Title: Trmt1l (tRNA (guanine(27)-N(2))-dimethyltransferase) in Mus musculus

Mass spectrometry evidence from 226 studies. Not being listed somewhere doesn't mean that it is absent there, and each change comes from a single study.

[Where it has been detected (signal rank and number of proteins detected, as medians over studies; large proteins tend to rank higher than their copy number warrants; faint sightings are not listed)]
• MIN6 cells	no. 590 of 8300 (1 study)
• B16-F10 cells	no. 940 of 7400 (1 study)
• Hoxb8 progenitor cells	no. 920 of 4800 (1 study)
• lymph node T cells	no. 1300 of 7000 (1 study)
• Th2 cells	no. 1400 of 7200 (2 studies, 840 to 2000)
• B16 cells	no. 1300 of 5600 (1 study)
• E0771 cells	no. 1400 of 6000 (1 study)
• NSC-34 cells	no. 1500 of 6300 (1 study)
• anterior presomitic mesoderm	no. 1700 of 7500 (1 study)
• embryo head	no. 1700 of 7400 (1 study)
• MH22a cells	no. 1700 of 6300 (1 study)
• blood progenitor cells	no. 1900 of 8300 (1 study)
• N9 microglia	no. 1700 of 6300 (1 study)
• B cells	no. 1800 of 6800 (2 studies, 930 to 2700)
• muscle	no. 1300 of 3500 (1 study)
• bone marrow inflammatory monocytes	no. 1900 of 6700 (1 study)
• MutuDC cells	no. 1900 of 6400 (1 study)
• colon epithelial cells	no. 2000 of 7300 (2 studies, 1800 to 2200)
• iKras PDAC cells	no. 1700 of 5100 (1 study)
• cortical astrocytes	no. 2000 of 6500 (1 study)
• activated CD4+ T cells	no. 1700 of 4800 (1 study)
• podocytes	no. 2200 of 7400 (1 study)
• somites	no. 2300 of 7500 (1 study)
• LLC cells	no. 2000 of 5500 (1 study)
• activated B cells	no. 2400 of 7800 (2 studies, 2200 to 2600)
• retinal progenitor cells	no. 1900 of 4700 (1 study)
• cytotoxic T cells	no. 2200 of 6600 (5 studies, 2000 to 2900)
• posterior presomitic mesoderm	no. 2400 of 7400 (1 study)
• spinal cord stem cell cultures	no. 2000 of 4900 (1 study)
• cancer-associated fibroblasts	no. 2200 of 5500 (1 study)
• hematopoietic progenitor cells	no. 2400 of 6600 (1 study)
• colon epithelium (Mus musculus with Citrobacter rodentium)	no. 2400 of 6300 (1 study)
• spleen B cells	no. 2300 of 5900 (2 studies)
• fetal liver HSPCs	no. 1700 of 3300 (1 study)
• spermatogonia	no. 2400 of 5900 (2 studies, 1600 to 3100)
• preCFU-E bone marrow progenitors	no. 2000 of 4400 (1 study)
• hepatoma cells	no. 2900 of 8600 (1 study)
• CD8+ T cells	no. 2600 of 6800 (9 studies, middle half 1800 to 2900)
• round spermatids	no. 2700 of 7000 (1 study)
• KPK cells	no. 2000 of 3700 (1 study)
• KP-1 cells	no. 2000 of 3600 (1 study)
• gastruloids	no. 2400 of 5000 (1 study)
• marginal zone B cells	no. 2400 of 4900 (1 study)
• splenic marginal zone B cells	no. 2400 of 4900 (1 study)
• cortical neurons (Mus musculus with West Nile virus)	no. 2400 of 4800 (1 study)
• embryo	no. 2600 of 5700 (1 study)
• head	no. 2600 of 5800 (1 study)
• AML cells	no. 2600 of 5600 (1 study)
• embryonic stem cells	no. 2500 of 5400 (16 studies, middle half 2200 to 2900)
• preMegE bone marrow progenitors	no. 2300 of 4200 (1 study)
• ovary	no. 2900 of 6900 (2 studies, 980 to 4800)
• IMG microglial cells	no. 3100 of 7700 (2 studies, 2600 to 3600)
• LM3 cells	no. 2700 of 5800 (1 study)
• jejunum	no. 3100 of 7600 (2 studies, 2300 to 3900)
• bone marrow pro/pre-B cells	no. 2300 of 4200 (1 study)
• neuroblastoma tumor	no. 3300 of 8200 (2 studies, 2400 to 4200)
• glomeruli	no. 3600 of 9700 (1 study)
• forebrain excitatory neurons	no. 2500 of 4700 (1 study)
• CD4+ T cells	no. 3200 of 7100 (7 studies, 2200 to 3500)
• Hoxb8-derived neutrophils	no. 2400 of 3900 (1 study)
• γδT17 cells	no. 3000 of 6100 (1 study)
• tenocytes	no. 3000 of 6200 (1 study)
• primary myoblasts	no. 2700 of 5000 (2 studies)
• lens	no. 2200 of 3200 (1 study)
• fibroblasts	no. 3100 of 6400 (2 studies, 2500 to 3700)
• Ba/F3 cells	no. 2800 of 5300 (2 studies)
• Th17 cells	no. 2200 of 3100 (1 study)
• muscle stem cells	no. 3200 of 6900 (1 study)
• J774A.1 cells	no. 3000 of 5900 (1 study)
• T-cell blasts	no. 2600 of 4100 (1 study)
• naive CD8+ T cells	no. 2700 of 4700 (2 studies, 2000 to 3500)
• BV-2 cells	no. 3100 of 6200 (3 studies, 2900 to 3900)
• spermatocytes	no. 3400 of 7000 (1 study)
• Pfa1 cells	no. 2600 of 4100 (1 study)
• Paneth cells (Mus musculus with Salmonella enterica)	no. 2700 of 4600 (1 study)
• Neuro-2a cells	no. 3400 of 7200 (2 studies, 2700 to 4200)
• embryonic fibroblasts	no. 3300 of 6600 (16 studies, middle half 2700 to 3500)
• hepatocytes	no. 3700 of 7700 (2 studies, 2300 to 5000)
• RAW264.7 cells	no. 3000 of 5300 (3 studies, 2300 to 3900)
• Paneth cells	no. 2800 of 4600 (1 study)
• T cells	no. 3500 of 6800 (2 studies, 3300 to 3700)
• NIH-3T3 cells	no. 3500 of 6800 (3 studies, 2100 to 4200)
• blood myeloid cells	no. 3300 of 6000 (1 study)
• pancreatic islets	no. 3900 of 8500 (2 studies, 3900 to 4000)
• bEnd.3 cells	no. 3200 of 5600 (1 study)
• pluripotent stem cells	no. 3600 of 7000 (1 study)
• microglia	no. 3600 of 7000 (5 studies, 2100 to 4900)
• AML12 cells	no. 3300 of 5800 (2 studies, 2700 to 3800)
• blastocyst	no. 3100 of 5100 (2 studies, 2400 to 3800)
• preosteoclasts	no. 3300 of 5600 (1 study)
• mIMCD-3 cells	no. 3000 of 4700 (1 study)
• retina	no. 3800 of 7300 (1 study)
• spinal cord neural stem cells	no. 3200 of 5400 (1 study)
• lung adenocarcinoma cells	no. 3300 of 5500 (1 study)
• kidney	no. 3500 of 6200 (6 studies, 2800 to 5300)
• kidney medullary cells	no. 2900 of 4200 (1 study)
• testis	no. 4000 of 7800 (4 studies, 3500 to 4000)
• GT1-7 cells	no. 2900 of 4200 (1 study)
• neocortex	no. 3200 of 5100 (1 study)
• natural killer cells	no. 3100 of 4600 (1 study)
• brain	no. 4400 of 9400 (3 studies, 4000 to 4500)
• cortical neurons	no. 3600 of 6200 (4 studies, 3000 to 4500)
• immortalized bone marrow-derived macrophages	no. 3500 of 5700 (2 studies, 3400 to 3700)
• thymus	no. 4200 of 7900 (2 studies, 3800 to 4500)
• skin fibroblasts	no. 3400 of 5400 (1 study)
• liver	no. 3800 of 6600 (19 studies, middle half 3000 to 4300)
• spinal cord macrophages	no. 4300 of 8400 (1 study)
• C2C12 cells	no. 3700 of 6100 (2 studies, 3100 to 4300)
• BMA3.1A7 cells	no. 3600 of 5500 (1 study)
• activated splenocytes	no. 3400 of 5000 (1 study)
• small cell lung cancer cells	no. 3700 of 5700 (1 study)
• MEF cells	no. 3500 of 5100 (1 study)
• Hepa 1-6 cells	no. 4300 of 7800 (1 study)
• bone marrow-derived macrophages	no. 3900 of 6500 (3 studies, 2100 to 3900)
• lung	no. 4100 of 6600 (3 studies, 2400 to 4800)
• spleen	no. 4500 of 7800 (8 studies, middle half 3400 to 5000)
• embryonic cerebral cortex	no. 4000 of 6200 (2 studies, 3300 to 4600)
• CGR8 cells	no. 3900 of 6000 (1 study)
• ileum	no. 4000 of 6100 (1 study)
• kidney tubules	no. 4200 of 6600 (1 study)
• mast cells	no. 4300 of 6600 (1 study)
• small intestine	no. 4400 of 6900 (1 study)
• splenic red pulp macrophages	no. 4400 of 6400 (1 study)
• colon	no. 5000 of 8200 (4 studies, 1900 to 5500)
• forebrain	no. 4800 of 7600 (1 study)
• cultured microglia	no. 4700 of 7000 (1 study)
• cerebral cortex	no. 4700 of 6800 (1 study)
• intestine	no. 5100 of 8000 (1 study)
• striatum	no. 5500 of 8800 (1 study)
• primary neurons	no. 5700 of 9200 (1 study)
• hippocampus	no. 5500 of 8400 (1 study)
• hippocampal neurons	no. 5400 of 8000 (1 study)
• thalamus	no. 6000 of 8800 (1 study)

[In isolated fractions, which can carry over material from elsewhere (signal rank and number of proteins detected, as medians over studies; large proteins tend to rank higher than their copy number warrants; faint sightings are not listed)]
• testis, 80S ribosomes	no. 260 of 1300 (1 study)
• neocortex, 80S ribosomes	no. 450 of 2200 (1 study)
• neocortex, polysomes	no. 430 of 2000 (1 study)
• embryonic fibroblasts, chromatin gradient fraction 4	no. 550 of 1900 (1 study)
• embryonic stem cells, chromatin	no. 1100 of 5700 (2 studies, 980 to 1200)
• embryonic stem cells, nucleus	no. 910 of 3100 (1 study)
• brain endothelial cells, extracellular vesicles	no. 1200 of 4900 (1 study)

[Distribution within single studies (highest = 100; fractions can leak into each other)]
• microglia 100, BV-2 cells 87, cultured microglia 16
• fractions of neural stem cells: cytosol 100, whole 52, nucleus 23

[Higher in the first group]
• anti-CD40 (40 h) vs naive [B cells purified from lymph nodes of adult C57BL/6 mice]: 1.5× (n=3)
• anti-CD40 + IL-4 (40 h) vs naive [B cells purified from lymph nodes of adult C57BL/6 mice]: 2.1× (n=3)
• anti-IgM (40 h) vs naive [B cells purified from lymph nodes of adult C57BL/6 mice]: 2.1× (n=3)
• anti-IgM + anti-CD40 (40 h) vs naive [B cells purified from lymph nodes of adult C57BL/6 mice]: 2.3× (n=3); this study has 2 more such comparisons
• blastocyst vs full-grown oocyte [blastocysts from C57BL/6J female x PWK/PhJ male mice, cultured in vitro from 8-cell embryos vs full-grown oocytes of C57BL/6J female mice]: quantified only in Blastocyst (n=2)
• Clpp knockout plus Lonp1 knockdown vs control [immortalized mouse embryonic fibroblasts]: 1.6× (n=3)
• serum/LIF steady state vs 2iL ground state [mouse E14Tg2a embryonic stem cells]: 2.1× (n=3)
• 2iL to serum/LIF for 7 days vs 2iL [mouse E14Tg2a embryonic stem cells]: 2.2× (n=3)
• early pachytene vs zygotene spermatocytes [sorted male germ cells from mouse testis]: 1.7× (n=3)

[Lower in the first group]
• day 4 neutrophils vs day 0 progenitors, control cells [neutrophils differentiated from mouse Hoxb8 cells for 4 days vs mouse Hoxb8 cell-derived progenitors, before differentiation]: 3.6× (n=3)
• day 21 vs day 7 of osteogenic differentiation [matrix vesicles isolated from extracellular matrix of MC3T3-E1 mouse osteoblast cultures]: 1.9× (n=3)
• E15.5 vs E14 [neocortex lysate of CD-1 mice]: 1.7× (n=3)
• cold (5 °C) vs thermoneutral (30 °C), 3 weeks [subcutaneous white adipose tissue of male C57BL/6J mice]: 1.7× (n=5)

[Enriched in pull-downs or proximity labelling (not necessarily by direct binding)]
• FUS pull-down vs control pull-down [affinity pull-downs from cultured mouse cells]: 4.9× (n=4)
• Klf2 pull-down vs control pull-down [nuclear extracts of mouse embryonic stem cells incubated with beads]: 3.8× (n=2, technical repeats)
• EU-labelled vs no-EU control, 6 h of NANOG degradation [EU-RNA click-chemistry pull-downs from mouse embryonic stem cells]: quantified only in EU 6 h (n=3)
• Biotin-pd7SK pull-down vs scrambled Biotin-scr control [streptavidin pull-downs with biotinylated RNA oligonucleotides from lysate of mouse NSC-34 cells]: 5.5× (n=3)

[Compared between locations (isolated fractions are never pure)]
• distal vs proximal colon epithelium [Mus musculus]: 2.2× lower (n=4)
• kidney vs brain [Mus musculus]: 1.6× lower (n=2)
• nucleus vs whole cell input [mouse neural stem cells]: 2.2× lower (n=4)
• nucleus vs cytosol [mouse neural stem cells]: 4.4× lower (n=4)

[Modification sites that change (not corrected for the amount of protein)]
• Y129 and/or S130 phosphorylation (A2RSY6): 450 mOsm/l medium vs 350 mOsm/l control, both at 37 °C [quiescent primary lung fibroblasts from mice, grown to confluence in culture]: 2.2× lower (n=2)
• Y129 and/or S130 phosphorylation (A2RSY6): 32 °C vs 37 °C, both in 350 mOsm/l medium [quiescent primary lung fibroblasts from mice, grown to confluence in culture]: 1.7× lower (n=2)